Tc00.1047053509577.9, Uncharacterized protein, Trypanosoma cruzi

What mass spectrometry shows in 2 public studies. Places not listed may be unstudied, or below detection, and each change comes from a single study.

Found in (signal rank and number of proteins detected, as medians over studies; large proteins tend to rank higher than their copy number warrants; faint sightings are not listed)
  amastigotes  rank 970 of 4700 (1 study)
  cultured cells  rank 750 of 1900 (1 study)
  cultured cells  rank 1000 of 1900 (1 study)
  epimastigotes  rank 2100 of 7500 (1 study)